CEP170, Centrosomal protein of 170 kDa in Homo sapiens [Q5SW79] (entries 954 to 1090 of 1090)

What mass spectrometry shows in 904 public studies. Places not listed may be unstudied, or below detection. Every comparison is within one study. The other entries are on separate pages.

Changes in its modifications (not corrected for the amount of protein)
• S667 phosphorylation (Q5SW79): MRTX1257 (24 h) vs DMSO [human MIA PaCa-2 pancreatic cancer cells]: 1.5x higher (n=4)
• S667 phosphorylation (Q5SW79): 10% serum (10 min) vs untreated [human MIA PaCa-2 cells]: 1.8x lower (n=4)
• S667 phosphorylation (Q5SW79): vvDD-IL2 vaccinia virus infection vs mock [human PANC-1 pancreatic carcinoma cells]: 1.6x higher (n=4)
• S667 phosphorylation (Q5SW79): USP7 inhibitor (2 h) vs untreated [human retinal pigment epithelial cells]: 2x higher (n=3)
• S667 phosphorylation (Q5SW79): USP7 inhibitor (4 h) vs untreated [human retinal pigment epithelial cells]: 3x higher (n=2)
• S667 phosphorylation (Q5SW79): okadaic acid vs untreated [human retinal pigment epithelial cells]: 2.6x higher (n=3)
• S667 phosphorylation (Q5SW79): DYRK1B-SFB overexpression (doxycycline, 36 h) vs DYRK1B control line [human RPE1 epithelial cells]: 2x lower (n=2)
• S667 phosphorylation (Q5SW79): 8 days vs 0 min of differentiation [human pluripotent stem cells differentiating into cerebral organoids]: 2.3x higher (n=4)
• S667 phosphorylation (Q5SW79): lipid-tethered Siglec-9 glycopolypeptide vs vehicle, both with LPS for 5 min [CMAS knockout THP-1 macrophages stimulated with LPS]: 1.4x higher (n=3)
• S724 phosphorylation (Q5SW79): 10% serum (10 min) vs untreated [human cardiac myocytes (HCM) in culture]: 140x higher (n=4)
• S739 phosphorylation (Q5SW79): okadaic acid vs untreated [human retinal pigment epithelial cells]: 5.1x higher (n=3)
• S785 phosphorylation (Q5SW79): CT45 siRNA vs control siRNA, untreated [human 59M ovarian cancer cells]: 2.9x lower (n=4)
• S785 phosphorylation (Q5SW79): CT45 siRNA vs control siRNA, carboplatin [human 59M ovarian cancer cells]: 2.1x lower (n=4)
• S785 phosphorylation (Q5SW79): okadaic acid vs untreated [human retinal pigment epithelial cells]: 1.7x lower (n=3)
• S805 phosphorylation (Q5SW79): 8 days vs 0 min of differentiation [human pluripotent stem cells differentiating into cerebral organoids]: 1.5x lower (n=4)
• S807 phosphorylation (Q5SW79): bFGF (50 ng/ml, 5 min) vs PBS, both with Prostetin pretreatment [human D425 medulloblastoma cells]: 1.5x lower (n=3)
• S838 phosphorylation (Q5SW79): CT45 siRNA vs control siRNA, carboplatin [human 59M ovarian cancer cells]: 2.2x lower (n=4)
• S838 phosphorylation (Q5SW79): MRTX1257 (72 h) vs DMSO [human NCI-H358 lung cancer cells]: 1.4x lower (n=4)
• S838 phosphorylation (Q5SW79): calcium ionophore-derived EVs (30 min) vs PBS [human HMEC-1 microvascular endothelial cells]: 1.6x higher (n=3)
• S838 phosphorylation (Q5SW79): cisplatin for 24 h vs untreated, V5 control cells [human OVCAR5 ovarian cancer cells]: 2.1x lower (n=4)
• S838 phosphorylation (Q5SW79): cisplatin for 24 h vs untreated, V5-CT45 cells [human OVCAR5 ovarian cancer cells]: 2.3x lower (n=4)
• S838 phosphorylation (Q5SW79): kinase-dead DYRK1A(K188R)-SFB vs wild-type DYRK1A-SFB overexpression [human RPE-1 retinal pigment epithelial cells]: 1.3x higher (n=4)
• S838 phosphorylation (Q5SW79): differentiated adipocytes (solvent) vs preadipocytes [differentiated human SGBS adipocytes at day 12 vs human SGBS preadipocytes]: 2.1x lower (n=4)
• S838 phosphorylation (Q5SW79): 4 days vs 0 min of differentiation [human pluripotent stem cells differentiating into cerebral organoids]: 1.4x higher (n=4)
• S838 phosphorylation (Q5SW79): 8 days vs 0 min of differentiation [human pluripotent stem cells differentiating into cerebral organoids]: 1.6x higher (n=4)
• S838 phosphorylation (Q5SW79): MRTX1257 (72 h) vs DMSO [human SW837 colorectal cancer cells]: 1.8x lower (n=4)
• S845 phosphorylation (Q5SW79): 10% serum (10 min) vs untreated [human ML-1 cells]: 21x higher (n=4)
• S845 phosphorylation (Q5SW79): 10 µM ALGERNON (72 h) vs untreated [human U251 glioblastoma cells]: 1.9x higher (n=4)
• S861 phosphorylation (Q5SW79): 10% serum (10 min) vs untreated [human cardiac myocytes (HCM) in culture]: 2.2x lower (n=4)
• S862 phosphorylation (Q5SW79): USP7 inhibitor (2 h) vs untreated [human retinal pigment epithelial cells]: 1.4x higher (n=3)
• S862 phosphorylation (Q5SW79): okadaic acid vs untreated [human retinal pigment epithelial cells]: 1.8x higher (n=3)
• S866 phosphorylation (Q5SW79): okadaic acid vs untreated [human retinal pigment epithelial cells]: 2.4x higher (n=3)
• S879 phosphorylation (Q5SW79): hypoxia and glucose deprivation vs normoxia and glucose-replete [human 5637 bladder cancer cells]: quantified only in 5637 normoxia (n=3)
• S879 phosphorylation (Q5SW79): 10% serum (10 min) vs untreated [human BT-474 cells]: 1.7x higher (n=4)
• S879 phosphorylation (Q5SW79): 10% serum (10 min) vs untreated [human cardiac myocytes (HCM) in culture]: 2.3x higher (n=4)
• S879 phosphorylation (Q5SW79): 10% serum (10 min) vs untreated [human HepG2 cells]: 27x higher (n=4)
• S879 phosphorylation (Q5SW79): 10% serum (10 min) vs untreated [human MIA PaCa-2 cells]: 5.1x higher (n=4)
• S879 phosphorylation (Q5SW79): 8 days vs 0 min of differentiation [human pluripotent stem cells differentiating into cerebral organoids]: 1.3x higher (n=4)
• S881 phosphorylation (Q5SW79): hypoxia and glucose deprivation vs normoxia and glucose-replete [human 5637 bladder cancer cells]: quantified only in 5637 normoxia (n=3)
• S881 phosphorylation (Q5SW79): CRP-XL (10 µg/ml, 5 min) vs resting [washed blood platelets from healthy adult volunteers]: 1.7x higher (n=5)
• S881 phosphorylation (Q5SW79): MRTX1257 (72 h) vs DMSO [human NCI-H358 lung cancer cells]: 1.9x lower (n=4)
• S881 phosphorylation (Q5SW79): Salmonella infection (30 min) vs uninfected [human HCT116 cells]: 3.4x higher (n=3)
• S881 phosphorylation (Q5SW79): Salmonella infection (2 h) vs uninfected [human HCT116 cells]: 1.9x higher (n=3)
• S881 phosphorylation (Q5SW79): Salmonella infection for 2 h vs 30 min [human HCT116 cells]: 1.6x lower (n=3)
• S881 phosphorylation (Q5SW79): 10% serum (10 min) vs untreated [human MIA PaCa-2 cells]: 1.7x lower (n=4)
• S881 phosphorylation (Q5SW79): USP7 inhibitor (4 h) vs untreated [human retinal pigment epithelial cells]: 1.3x higher (n=2)
• S881 phosphorylation (Q5SW79): okadaic acid vs untreated [human retinal pigment epithelial cells]: 2.6x lower (n=3)
• S881 phosphorylation (Q5SW79): differentiated adipocytes (solvent) vs preadipocytes [differentiated human SGBS adipocytes at day 12 vs human SGBS preadipocytes]: 3.5x lower (n=4)
• S881 phosphorylation (Q5SW79): SCF (8 min) vs untreated [human skin-derived mast cells cultured from skin]: quantified only in SCF 8 min (n=3)
• S881 phosphorylation (Q5SW79): 4 days vs 0 min of differentiation [human pluripotent stem cells differentiating into cerebral organoids]: 1.6x higher (n=4)
• S881 phosphorylation (Q5SW79): 8 days vs 0 min of differentiation [human pluripotent stem cells differentiating into cerebral organoids]: 2.4x higher (n=4)
• S886 and/or S887 phosphorylation (Q5SW79): hypoxia and glucose deprivation vs normoxia and glucose-replete [human 5637 bladder cancer cells]: quantified only in 5637 normoxia (n=3)
• S930 and/or S933 phosphorylation (Q5SW79): vvDD-IL2 vaccinia virus infection vs mock [human PANC-1 pancreatic carcinoma cells]: 1.4x lower (n=4)
• S958 phosphorylation (Q5SW79): 30 min anti-IgM stimulation vs unstimulated, both with DMSO solvent [human BL-2 Burkitt lymphoma cells]: 1.4x higher (n=2)
• S958 phosphorylation (Q5SW79): MRTX1257 (24 h) vs DMSO [human MIA PaCa-2 pancreatic cancer cells]: 1.4x lower (n=4)
• S958 phosphorylation (Q5SW79): 10% serum (10 min) vs untreated [human ML-1 cells]: 1.7x higher (n=4)
• S958 phosphorylation (Q5SW79): cisplatin for 24 h vs untreated, V5 control cells [human OVCAR5 ovarian cancer cells]: 2.6x lower (n=4)
• S958 phosphorylation (Q5SW79): cisplatin for 24 h vs untreated, V5-CT45 cells [human OVCAR5 ovarian cancer cells]: 3.5x lower (n=4)
• S958 phosphorylation (Q5SW79): vvDD-IL2 vaccinia virus infection vs mock [human PANC-1 pancreatic carcinoma cells]: 1.3x lower (n=4)
• S958 phosphorylation (Q5SW79): 2 µM rosiglitazone vs solvent control [differentiated human SGBS adipocytes at day 12]: 5.2x higher (n=4)
• S958 phosphorylation (Q5SW79): differentiated adipocytes (solvent) vs preadipocytes [differentiated human SGBS adipocytes at day 12 vs human SGBS preadipocytes]: 23x lower (n=4)
• S958 phosphorylation (Q5SW79): LB-100 (4 µM, 12 h) vs untreated [human SW-480 colorectal adenocarcinoma cells]: 4.4x higher (n=4)
• S958 phosphorylation (Q5SW79): MRTX1257 (72 h) vs DMSO [human SW837 colorectal cancer cells]: 1.4x lower (n=4)
• S968 and/or S971 phosphorylation (Q5SW79): okadaic acid vs untreated [human retinal pigment epithelial cells]: 3.4x higher (n=3)
• S971 phosphorylation (Q5SW79): 30 min anti-IgM stimulation vs unstimulated, both with DMSO solvent [human BL-2 Burkitt lymphoma cells]: 1.8x lower (n=2)
• S971 phosphorylation (Q5SW79): MRTX1257 (24 h) vs DMSO [human NCI-H358 lung cancer cells]: 1.7x lower (n=4)
• S971 phosphorylation (Q5SW79): MRTX1257 (24 h) vs DMSO [human MIA PaCa-2 pancreatic cancer cells]: 1.9x lower (n=4)
• S971 phosphorylation (Q5SW79): vvDD-IL2 vaccinia virus infection vs mock [human PANC-1 pancreatic carcinoma cells]: 1.4x lower (n=4)
• S994 phosphorylation (Q5SW79): USP7 inhibitor (2 h) vs untreated [human retinal pigment epithelial cells]: 1.6x higher (n=3)
• S994 phosphorylation (Q5SW79): USP7 inhibitor (4 h) vs untreated [human retinal pigment epithelial cells]: 1.6x higher (n=2)
• T1023 phosphorylation (Q5SW79): 2 µM rosiglitazone vs solvent control [differentiated human SGBS adipocytes at day 12]: quantified only in solvent (n=4)
• T1055 phosphorylation (Q5SW79): CT45 siRNA vs control siRNA, untreated [human 59M ovarian cancer cells]: 2.9x higher (n=4)
• T1055 phosphorylation (Q5SW79): hypoxia and glucose deprivation vs normoxia and glucose-replete [human T24 bladder cancer cells]: 2.4x higher (n=3)
• T1055 and/or T1058 and/or S1059 phosphorylation (Q5SW79): 10 µM L41 (72 h) vs untreated [human U251 glioblastoma cells]: 2.3x lower (n=4)
• T1055 and/or T1058 and/or S1059 phosphorylation (Q5SW79): 10 µM ALGERNON (72 h) vs untreated [human U251 glioblastoma cells]: 1.6x lower (n=4)
• T1058 phosphorylation (Q5SW79): hypoxia and glucose deprivation vs normoxia and glucose-replete [human T24 bladder cancer cells]: 2.4x higher (n=3)
• T1078 phosphorylation (Q5SW79): 30 min anti-IgM stimulation vs unstimulated, both with DMSO solvent [human BL-2 Burkitt lymphoma cells]: 1.5x lower (n=2)
• T1091 phosphorylation (Q5SW79): 10% serum (10 min) vs untreated [human cardiac myocytes (HCM) in culture]: 3.7x lower (n=4)
• T1259 phosphorylation (Q5SW79): hypoxia and glucose deprivation vs normoxia and glucose-replete [human 5637 bladder cancer cells]: quantified only in 5637 normoxia (n=3)
• T1259 phosphorylation (Q5SW79): MRTX1257 (24 h) vs DMSO [human NCI-H358 lung cancer cells]: 1.5x lower (n=4)
• T1277 phosphorylation (Q5SW79): 10% serum (10 min) vs untreated [human HaCaT cells]: 26x lower (n=4)
• T1376 phosphorylation (Q5SW79): 30 min anti-IgM stimulation vs unstimulated, both with DMSO solvent [human BL-2 Burkitt lymphoma cells]: 1.3x lower (n=2)
• T1533 phosphorylation (Q5SW79): 10% serum (10 min) vs untreated [human BT-474 cells]: 12x higher (n=4)
• T1533 phosphorylation (Q5SW79): 10% serum (10 min) vs untreated [human cardiac myocytes (HCM) in culture]: 28x higher (n=4)
• T1533 phosphorylation (Q5SW79): 10% serum (10 min) vs untreated [human ML-1 cells]: 35x higher (n=4)
• T1533 phosphorylation (Q5SW79): vvDD-IL2 vaccinia virus infection vs mock [human PANC-1 pancreatic carcinoma cells]: 1.4x lower (n=4)
• T174 phosphorylation (Q5SW79): CRP-XL (10 µg/ml, 5 min) vs resting [washed blood platelets from healthy adult volunteers]: 2.6x higher (n=5)
• T174 phosphorylation (Q5SW79): 14H SGK inhibitor vs DMSO, both with IGF1 [human HEK293 cells]: 1.5x higher (n=3)
• T174 phosphorylation (Q5SW79): USP7 inhibitor (2 h) vs untreated [human retinal pigment epithelial cells]: 1.4x higher (n=3)
• T174 phosphorylation (Q5SW79): USP7 inhibitor (4 h) vs untreated [human retinal pigment epithelial cells]: 1.4x higher (n=2)
• T174 phosphorylation (Q5SW79): okadaic acid vs untreated [human retinal pigment epithelial cells]: 2.7x higher (n=3)
• T174 phosphorylation (Q5SW79): trametinib (1 µM, 2 h) vs DMSO [human WM239a melanoma cells stably expressing BRAF V600E]: 5.2x lower (n=4)
• T258 phosphorylation (Q5SW79): Salmonella infection (30 min) vs uninfected [human HCT116 cells]: 1.5x higher (n=3)
• T316 phosphorylation (Q5SW79): 10% serum (10 min) vs untreated [human HepG2 cells]: 6.8x lower (n=4)
• T377 phosphorylation (Q5SW79): 8 days vs 0 min of differentiation [human pluripotent stem cells differentiating into cerebral organoids]: 1.5x higher (n=4)
• T395 phosphorylation (Q5SW79): 30 min anti-IgM stimulation vs unstimulated, both with DMSO solvent [human BL-2 Burkitt lymphoma cells]: 1.6x higher (n=2)
• T395 phosphorylation (Q5SW79): okadaic acid vs untreated [human retinal pigment epithelial cells]: 1.5x higher (n=3)
• T487 phosphorylation (Q5SW79): 4 days vs 0 min of differentiation [human pluripotent stem cells differentiating into cerebral organoids]: 1.6x higher (n=4)
• T487 phosphorylation (Q5SW79): 8 days vs 0 min of differentiation [human pluripotent stem cells differentiating into cerebral organoids]: 1.8x higher (n=4)
• T632 phosphorylation (Q5SW79): okadaic acid vs untreated [human retinal pigment epithelial cells]: 1.3x higher (n=3)
• T644 phosphorylation (Q5SW79): CRP-XL (10 µg/ml, 5 min) vs resting [washed blood platelets from healthy adult volunteers]: 2.1x higher (n=5)
• T644 phosphorylation (Q5SW79): 10% serum (10 min) vs untreated [human cardiac myocytes (HCM) in culture]: 1.6x lower (n=4)
• T644 phosphorylation (Q5SW79): 10% serum (10 min) vs untreated [human HaCaT cells]: 3x higher (n=4)
• T644 phosphorylation (Q5SW79): glucagon vs vehicle [human hepatocellular carcinoma cells, phosphopeptide-enriched]: 7.8x higher (n=4)
• T644 phosphorylation (Q5SW79): cisplatin for 24 h vs untreated, V5 control cells [human OVCAR5 ovarian cancer cells]: 2.3x lower (n=4)
• T644 phosphorylation (Q5SW79): cisplatin for 24 h vs untreated, V5-CT45 cells [human OVCAR5 ovarian cancer cells]: 2.4x lower (n=4)
• T644 phosphorylation (Q5SW79): USP7 inhibitor (2 h) vs untreated [human retinal pigment epithelial cells]: 1.6x higher (n=3)
• T644 phosphorylation (Q5SW79): USP7 inhibitor (4 h) vs untreated [human retinal pigment epithelial cells]: 1.9x higher (n=2)
• T644 phosphorylation (Q5SW79): DYRK1B-SFB overexpression (doxycycline, 36 h) vs DYRK1B control line [human RPE1 epithelial cells]: 1.4x higher (n=2)
• T644 phosphorylation (Q5SW79): kinase-dead DYRK1A(K188R)-SFB vs wild-type DYRK1A-SFB overexpression [human RPE-1 retinal pigment epithelial cells]: 1.3x higher (n=4)
• T644 phosphorylation (Q5SW79): differentiated adipocytes (solvent) vs preadipocytes [differentiated human SGBS adipocytes at day 12 vs human SGBS preadipocytes]: 12x lower (n=4)
• T664 phosphorylation (Q5SW79): USP7 inhibitor (2 h) vs untreated [human retinal pigment epithelial cells]: 1.6x higher (n=3)
• T664 phosphorylation (Q5SW79): USP7 inhibitor (4 h) vs untreated [human retinal pigment epithelial cells]: 2.2x higher (n=2)
• T664 phosphorylation (Q5SW79): okadaic acid vs untreated [human retinal pigment epithelial cells]: 2.2x higher (n=3)
• T734 phosphorylation (Q5SW79): USP7 inhibitor (2 h) vs untreated [human retinal pigment epithelial cells]: 1.3x lower (n=3)
• T734 phosphorylation (Q5SW79): okadaic acid vs untreated [human retinal pigment epithelial cells]: 4.5x higher (n=3)
• T760 phosphorylation (Q5SW79): 30 min anti-IgM stimulation vs unstimulated, both with DMSO solvent [human BL-2 Burkitt lymphoma cells]: 2.8x lower (n=2)
• T760 phosphorylation (Q5SW79): MRTX1257 (24 h) vs DMSO [human MIA PaCa-2 pancreatic cancer cells]: 3.3x lower (n=4)
• T760 phosphorylation (Q5SW79): USP7 inhibitor (2 h) vs untreated [human retinal pigment epithelial cells]: 1.3x higher (n=3)
• T760 phosphorylation (Q5SW79): USP7 inhibitor (4 h) vs untreated [human retinal pigment epithelial cells]: 1.5x higher (n=2)
• T760 phosphorylation (Q5SW79): okadaic acid vs untreated [human retinal pigment epithelial cells]: 2.7x higher (n=3)
• T760 phosphorylation (Q5SW79): 8 days vs 0 min of differentiation [human pluripotent stem cells differentiating into cerebral organoids]: 1.8x lower (n=4)
• T760 phosphorylation (Q5SW79): LB-100 (4 µM, 12 h) vs untreated [human SW-480 colorectal adenocarcinoma cells]: 1.9x higher (n=4)
• T840 phosphorylation (Q5SW79): 10% serum (10 min) vs untreated [human cardiac myocytes (HCM) in culture]: 21x lower (n=4)
• T840 phosphorylation (Q5SW79): 4 days vs 0 min of differentiation [human pluripotent stem cells differentiating into cerebral organoids]: 1.5x higher (n=4)
• T840 phosphorylation (Q5SW79): 8 days vs 0 min of differentiation [human pluripotent stem cells differentiating into cerebral organoids]: 2.2x higher (n=4)
• T914 phosphorylation (Q5SW79): 10% serum (10 min) vs untreated [human cardiac myocytes (HCM) in culture]: 1.9x higher (n=4)
• T920 phosphorylation (Q5SW79): 10% serum (10 min) vs untreated [human BT-474 cells]: 2.4x higher (n=4)
• T920 phosphorylation (Q5SW79): 10% serum (10 min) vs untreated [human cardiac myocytes (HCM) in culture]: 4.2x higher (n=4)
• T920 phosphorylation (Q5SW79): VEGFA (15 min) vs untreated [human coronary artery endothelial cells in culture]: quantified only in VEGFA 15 min (n=4)
• T920 phosphorylation (Q5SW79): okadaic acid vs untreated [human retinal pigment epithelial cells]: 2.4x higher (n=3)
• T960 phosphorylation (Q5SW79): differentiated adipocytes (solvent) vs preadipocytes [differentiated human SGBS adipocytes at day 12 vs human SGBS preadipocytes]: 36x lower (n=4)
• T997 phosphorylation (Q5SW79): DYRK1A(WT)-SFB overexpression vs parental [human RPE-1 retinal pigment epithelial cells]: 2.5x higher (n=4)
• T997 phosphorylation (Q5SW79): kinase-dead DYRK1A(K188R)-SFB vs wild-type DYRK1A-SFB overexpression [human RPE-1 retinal pigment epithelial cells]: 2.2x lower (n=4)
• Y240 phosphorylation (Q5SW79): 10% serum (10 min) vs untreated [human DLD-1 cells]: 13x lower (n=4)
• Y963 phosphotyrosine (Q5SW79): pirtobrutinib vs DMSO in wild-type BTK cells [human TMD8 lymphoma cells expressing BTK]: 1.5x lower (n=2)
• Y963 phosphotyrosine (Q5SW79): pirtobrutinib vs DMSO in BTK L528W cells [human TMD8 lymphoma cells expressing BTK]: 2.1x lower (n=3)